## xylB – Xylulose kinase, Bacillus subtilis

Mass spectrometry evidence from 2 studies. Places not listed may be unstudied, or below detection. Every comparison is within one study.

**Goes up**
Bacillus subtilis cultures grown in LB medium at 37 °C | 60 min at 54 °C vs before heat shock, ymcA deletion | 7.6× (n=3)
pellicle biofilm of Bacillus subtilis NCIB 3610 | 20 h vs 8 h of biofilm growth | 9.3× (n=3)
pellicle biofilm of Bacillus subtilis NCIB 3610 | 32 h vs 8 h of biofilm growth | 16× (n=3)